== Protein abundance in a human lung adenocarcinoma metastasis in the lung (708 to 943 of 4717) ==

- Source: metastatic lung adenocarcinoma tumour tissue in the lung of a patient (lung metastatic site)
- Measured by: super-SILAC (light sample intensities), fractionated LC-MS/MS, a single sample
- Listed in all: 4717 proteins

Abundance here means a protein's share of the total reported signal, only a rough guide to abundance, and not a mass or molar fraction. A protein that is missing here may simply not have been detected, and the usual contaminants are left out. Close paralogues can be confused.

FBLN1 (Fibulin-1): 170 ppm; GFPT1 (Glutamine--fructose-6-phosphate aminotransferase [isomerizing] 1): 170 ppm; ATP5PB (ATP synthase peripheral stalk subunit b, mitochondrial): 170 ppm; XP_005255855: 170 ppm; PSMC1 (26S proteasome regulatory subunit 4): 170 ppm; NIT2 (Omega-amidase NIT2): 170 ppm; PSMD1 (26S proteasome non-ATPase regulatory subunit 1): 170 ppm; GMPS (GMP synthase [glutamine-hydrolyzing]): 170 ppm; HMGCS1 (Hydroxymethylglutaryl-CoA synthase, cytoplasmic): 170 ppm; SARNP (SAP domain-containing ribonucleoprotein): 170 ppm; DSG2 (Desmoglein-2): 170 ppm; MARS1 (Methionine--tRNA ligase, cytoplasmic): 170 ppm; WARS1 (Tryptophan--tRNA ligase, cytoplasmic): 170 ppm; CLU (Clusterin): 170 ppm; RPL18A (Large ribosomal subunit protein eL20): 170 ppm; COL1A2 (Collagen alpha-2(I) chain): 170 ppm; FGB (Fibrinogen beta chain): 170 ppm.
SRSF9 (Serine/arginine-rich splicing factor 9): 170 ppm; THBS1 (Thrombospondin-1): 170 ppm; TFG (Protein TFG): 170 ppm; STOM (Stomatin): 170 ppm; TARS1 (Threonine--tRNA ligase 1, cytoplasmic): 170 ppm; TACSTD2 (Tumor-associated calcium signal transducer 2): 170 ppm; ACSL3 (Fatty acid CoA ligase Acsl3): 170 ppm; DIAPH1 (Protein diaphanous homolog 1): 160 ppm; HARS1 (Histidine--tRNA ligase, cytoplasmic): 160 ppm; U2AF2 (Splicing factor U2AF 65 kDa subunit): 160 ppm; LETM1 (Mitochondrial proton/calcium exchanger protein): 160 ppm; AP1B1 (AP-1 complex subunit beta-1): 160 ppm; GLOD4 (Glyoxalase domain-containing protein 4): 160 ppm; SNRPD3 (Small nuclear ribonucleoprotein Sm D3): 160 ppm; PSMD9 (26S proteasome non-ATPase regulatory subunit 9): 160 ppm; GAA (Lysosomal alpha-glucosidase): 160 ppm; UGGT1 (UDP-glucose:glycoprotein glucosyltransferase 1): 160 ppm.
DEK (Protein DEK): 160 ppm; ANP32B (Acidic leucine-rich nuclear phosphoprotein 32 family member B): 160 ppm; PSMD6 (26S proteasome non-ATPase regulatory subunit 6): 160 ppm; PAFAH1B3 (Platelet-activating factor acetylhydrolase IB subunit alpha1): 160 ppm; SNRPA (U1 small nuclear ribonucleoprotein A): 160 ppm; CMPK1 (UMP-CMP kinase): 160 ppm; TNKS1BP1 (182 kDa tankyrase-1-binding protein): 160 ppm; PDHB (Pyruvate dehydrogenase E1 component subunit beta, mitochondrial): 160 ppm; ACSS2 (Acetyl-coenzyme A synthetase, cytoplasmic): 160 ppm; CHCHD3 (MICOS complex subunit MIC19): 160 ppm; GOLM1 (Golgi membrane protein 1): 160 ppm; SRSF6 (Serine/arginine-rich splicing factor 6): 160 ppm; CHCHD2 (Coiled-coil-helix-coiled-coil-helix domain-containing protein 2): 160 ppm; AIFM1 (Apoptosis-inducing factor 1, mitochondrial): 160 ppm; FAM120A (Constitutive coactivator of PPAR-gamma-like protein 1): 160 ppm; GARS1 (Glycine--tRNA ligase): 160 ppm; ATP5PD (ATP synthase peripheral stalk subunit d, mitochondrial): 150 ppm.
RAB5C (Ras-related protein Rab-5C): 150 ppm; NSF (Vesicle-fusing ATPase): 150 ppm; APEH (Acylamino-acid-releasing enzyme): 150 ppm; APOE (Apolipoprotein E): 150 ppm; XP_005262718: 150 ppm; SRSF7 (Serine/arginine-rich splicing factor 7): 150 ppm; TPM2 (Tropomyosin beta chain): 150 ppm; RBM3 (RNA-binding protein 3): 150 ppm; NUTF2 (Nuclear transport factor 2): 150 ppm; GCN1 (Stalled ribosome sensor GCN1): 150 ppm; TUBA4A (Tubulin alpha-4A chain): 150 ppm; AIMP1 (Aminoacyl tRNA synthase complex-interacting multifunctional protein 1): 150 ppm; EFHD2 (EF-hand domain-containing protein D2): 150 ppm; UBA6 (Ubiquitin-like modifier-activating enzyme 6): 150 ppm; ARPC3 (Actin-related protein 2/3 complex subunit 3): 150 ppm; RBBP4 (Histone-binding protein RBBP4): 150 ppm; ELOB (Elongin-B): 150 ppm.
ALDH1A1 (Aldehyde dehydrogenase 1A1): 150 ppm; XPO1 (Exportin-1): 150 ppm; CRYBG1 (Beta/gamma crystallin domain-containing protein 1): 150 ppm; CSRP1 (Cysteine and glycine-rich protein 1): 150 ppm; EWSR1 (RNA-binding protein EWS): 150 ppm; SOD2 (Superoxide dismutase [Mn], mitochondrial): 150 ppm; TOP1 (DNA topoisomerase 1): 150 ppm; COL6A1 (Collagen alpha-1(VI) chain): 150 ppm; NAP1L1 (Nucleosome assembly protein 1-like 1): 150 ppm; KLC1 (Kinesin light chain 1): 150 ppm; GPX1 (Glutathione peroxidase 1): 150 ppm; ACO1 (Cytoplasmic aconitate hydratase): 150 ppm; NARS1 (Asparagine--tRNA ligase, cytoplasmic): 150 ppm; ALDH18A1 (Delta-1-pyrroline-5-carboxylate synthase): 150 ppm; HPRT1 (Hypoxanthine-guanine phosphoribosyltransferase): 150 ppm; UQCRC1 (Cytochrome b-c1 complex subunit 1, mitochondrial): 140 ppm; CORO1C (Coronin-1C): 140 ppm.
COX5B (Cytochrome c oxidase subunit 5B, mitochondrial): 140 ppm; CDC37 (Hsp90 co-chaperone Cdc37): 140 ppm; DBN1 (Drebrin): 140 ppm; SRRT (Serrate RNA effector molecule homolog): 140 ppm; EIF3C (Eukaryotic translation initiation factor 3 subunit C): 140 ppm; SNRNP70 (U1 small nuclear ribonucleoprotein 70 kDa): 140 ppm; PGM2 (Phosphopentomutase): 140 ppm; CSDE1 (Cold shock domain-containing protein E1): 140 ppm; PSMD13 (26S proteasome non-ATPase regulatory subunit 13): 140 ppm; NDUFS1 (NADH-ubiquinone oxidoreductase 75 kDa subunit, mitochondrial): 140 ppm; BZW1 (eIF5-mimic protein 2): 140 ppm; LARS1 (Leucine--tRNA ligase, cytoplasmic): 140 ppm; ESD (S-formylglutathione hydrolase): 140 ppm; BANF1 (Barrier-to-autointegration factor): 140 ppm; RBM4 (RNA-binding protein 4): 140 ppm; EML4 (Echinoderm microtubule-associated protein-like 4): 140 ppm; LMAN1 (Protein ERGIC-53): 140 ppm.
PSMB5 (Proteasome subunit beta type-5): 140 ppm; SDHB (Succinate dehydrogenase [ubiquinone] iron-sulfur subunit, mitochondrial): 140 ppm; TMT1A (Thiol S-methyltransferase TMT1A): 140 ppm; COX5A (Cytochrome c oxidase subunit 5A, mitochondrial): 140 ppm; DYNC1I2 (Cytoplasmic dynein 1 intermediate chain 2): 140 ppm; MBNL1 (Muscleblind-like protein 1): 140 ppm; GLRX3 (Glutaredoxin-3): 140 ppm; RTN3 (Reticulon-3): 140 ppm; RPS5 (Small ribosomal subunit protein uS7): 140 ppm; CAPRIN1 (Caprin-1): 140 ppm; SLC25A13 (Electrogenic aspartate/glutamate antiporter SLC25A13, mitochondrial): 140 ppm; FARSB (Phenylalanine--tRNA ligase beta subunit): 140 ppm; OLA1 (Obg-like ATPase 1): 140 ppm; BSG (Basigin): 140 ppm; COTL1 (Coactosin-like protein): 140 ppm; DHRS7 (Dehydrogenase/reductase SDR family member 7): 140 ppm; CTPS1 (CTP synthase 1): 130 ppm.
MYH10 (Myosin-10): 130 ppm; PDXDC1 (Pyridoxal-dependent decarboxylase domain-containing protein 1): 130 ppm; PPP2CA (Serine/threonine-protein phosphatase 2A catalytic subunit alpha isoform): 130 ppm; FBL (rRNA 2'-O-methyltransferase fibrillarin): 130 ppm; ARL6IP5 (PRA1 family protein 3): 130 ppm; PMM2 (Phosphomannomutase 2): 130 ppm; RAP1B (Ras-related protein Rap-1b): 130 ppm; SNX1 (Sorting nexin-1): 130 ppm; TPM1 (Tropomyosin alpha-1 chain): 130 ppm; VARS1 (Valine--tRNA ligase): 130 ppm; ANXA3 (Annexin A3): 130 ppm; EFHD1 (EF-hand domain-containing protein D1): 130 ppm; CORO1B (Coronin-1B): 130 ppm; HNRNPUL1 (Heterogeneous nuclear ribonucleoprotein U-like protein 1): 130 ppm; PAK1 (Serine/threonine-protein kinase PAK 1): 130 ppm; RAB14 (Ras-related protein Rab-14): 130 ppm; EIF3L (Eukaryotic translation initiation factor 3 subunit L): 130 ppm.
PRPF8 (Pre-mRNA-processing-splicing factor 8): 130 ppm; CTSZ (Cathepsin Z): 130 ppm; CPT2 (Carnitine O-palmitoyltransferase 2, mitochondrial): 130 ppm; SRPRB (Signal recognition particle receptor subunit beta): 130 ppm; NSUN2 (RNA cytosine C(5)-methyltransferase NSUN2): 130 ppm; ADAR (Double-stranded RNA-specific adenosine deaminase): 130 ppm; SH3BGRL3 (SH3 domain-binding glutamic acid-rich-like protein 3): 130 ppm; PYCR1 (Pyrroline-5-carboxylate reductase 1, mitochondrial): 130 ppm; TMX1 (Thioredoxin-related transmembrane protein 1): 130 ppm; UPF1 (Regulator of nonsense transcripts 1): 130 ppm; SKP1 (S-phase kinase-associated protein 1): 130 ppm; EIF3E (Eukaryotic translation initiation factor 3 subunit E): 130 ppm; GRPEL1 (GrpE protein homolog 1, mitochondrial): 130 ppm; RAB1B (Ras-related protein Rab-1B): 130 ppm; TSFM (Elongation factor Ts, mitochondrial): 130 ppm; GNS (N-acetylglucosamine-6-sulfatase): 130 ppm; B2M (Beta-2-microglobulin): 130 ppm.
AP2A1 (AP-2 complex subunit alpha-1): 130 ppm; CDV3 (Protein CDV3 homolog): 130 ppm; RTRAF (RNA transcription, translation and transport factor protein): 130 ppm; SRP14 (Signal recognition particle 14 kDa protein): 130 ppm; OXCT1 (Succinyl-CoA:3-ketoacid coenzyme A transferase 1, mitochondrial): 130 ppm; XP_006711531: 130 ppm; MYL1/MYL3 (Myosin light chain 1/3, skeletal muscle isoform): 130 ppm; XP_005254106: 130 ppm; NID1 (Nidogen-1): 130 ppm; ECI1 (Enoyl-CoA delta isomerase 1, mitochondrial): 130 ppm; ATP11A (Phospholipid-transporting ATPase IH): 130 ppm; FXR1 (RNA-binding protein FXR1): 130 ppm; PALLD (Palladin): 130 ppm; ACY1 (Aminoacylase-1): 130 ppm; ALYREF (THO complex subunit 4): 120 ppm; MYO1C (Unconventional myosin-Ic): 120 ppm; SEC61B (Protein transport protein Sec61 subunit beta): 120 ppm.
PSMA2 (Proteasome subunit alpha type-2): 120 ppm; GNB2 (Guanine nucleotide-binding protein G(I)/G(S)/G(T) subunit beta-2): 120 ppm; SCRN1 (Secernin-1): 120 ppm; XP_006723991: 120 ppm; RCN1 (Reticulocalbin-1): 120 ppm; UCHL1 (Ubiquitin carboxyl-terminal hydrolase isozyme L1): 120 ppm; HNRNPH3 (Heterogeneous nuclear ribonucleoprotein H3): 120 ppm; ELOC (Elongin-C): 120 ppm; RBM8A (RNA-binding protein 8A): 120 ppm; RPS13 (Small ribosomal subunit protein uS15): 120 ppm; DDX21 (Nucleolar RNA helicase 2): 120 ppm; CAVIN1 (Caveolae-associated protein 1): 120 ppm; IDH3A (Isocitrate dehydrogenase [NAD] subunit alpha, mitochondrial): 120 ppm; DDX42 (ATP-dependent RNA helicase DDX42): 120 ppm; EIF3F (Eukaryotic translation initiation factor 3 subunit F): 120 ppm; VPS26A (Vacuolar protein sorting-associated protein 26A): 120 ppm; S100A13 (Protein S100-A13): 120 ppm.
ACAD9 (Complex I assembly factor ACAD9, mitochondrial): 120 ppm; NOP58 (Nucleolar protein 58): 120 ppm; XP_005274393: 120 ppm; SF3A3 (Splicing factor 3A subunit 3): 120 ppm; EIF3I (Eukaryotic translation initiation factor 3 subunit I): 120 ppm; SMARCA5 (SWI/SNF-related matrix-associated actin-dependent regulator of chromatin subfamily A member 5): 120 ppm; RANBP2 (E3 SUMO-protein ligase RanBP2): 120 ppm; PDCD6 (Programmed cell death protein 6): 120 ppm; XP_006720542: 120 ppm; XP_005252998: 120 ppm; CYRIB (CYFIP-related Rac1 interactor B): 120 ppm; LUC7L2 (Putative RNA-binding protein Luc7-like 2): 120 ppm; PSMB6 (Proteasome subunit beta type-6): 120 ppm; STRAP (Serine-threonine kinase receptor-associated protein): 120 ppm; XP_005265371: 120 ppm; NUDT5 (ADP-sugar pyrophosphatase): 120 ppm; RPS10 (Small ribosomal subunit protein eS10): 120 ppm.
AKR1B10 (Aldo-keto reductase family 1 member B10): 120 ppm; RCC2 (Protein RCC2): 120 ppm; XPNPEP1 (Xaa-Pro aminopeptidase 1): 120 ppm; DNAJA2 (DnaJ homolog subfamily A member 2): 120 ppm; YTHDF2 (YTH domain-containing family protein 2): 120 ppm; ACOX1 (Peroxisomal acyl-coenzyme A oxidase 1): 120 ppm; ASPN (Asporin): 120 ppm; FARSA (Phenylalanine--tRNA ligase alpha subunit): 120 ppm; MCCC2 (Methylcrotonoyl-CoA carboxylase beta chain, mitochondrial): 120 ppm; CTSC (Dipeptidyl peptidase 1): 120 ppm; GTF2I (General transcription factor II-I): 120 ppm; THRAP3 (Thyroid hormone receptor-associated protein 3): 110 ppm; AFG3L2 (Mitochondrial inner membrane m-AAA protease component AFG3L2): 110 ppm; TNPO1 (Transportin-1): 110 ppm; PRPF19 (Pre-mRNA-processing factor 19): 110 ppm; CLTB (Clathrin light chain B): 110 ppm; GOLGA3 (Golgin subfamily A member 3): 110 ppm.
TUBB3 (Tubulin beta-3 chain): 110 ppm; DDT/DDTL (D-dopachrome decarboxylase): 110 ppm; RPS24 (Small ribosomal subunit protein eS24): 110 ppm; UCK2 (Uridine-cytidine kinase 2): 110 ppm; PDXK (Pyridoxal kinase): 110 ppm; STT3A (Dolichyl-diphosphooligosaccharide--protein glycosyltransferase subunit STT3A): 110 ppm; DNAJB1 (DnaJ homolog subfamily B member 1): 110 ppm; SCFD1 (Sec1 family domain-containing protein 1): 110 ppm; PML (Protein PML): 110 ppm; SERPINB6 (Serpin B6): 110 ppm; PPFIA1 (Liprin-alpha-1): 110 ppm; CPT1A (Carnitine O-palmitoyltransferase 1, liver isoform): 110 ppm; RPS26 (Small ribosomal subunit protein eS26): 110 ppm; STAT3 (Signal transducer and activator of transcription 3): 110 ppm; DNM2 (Dynamin-2): 110 ppm.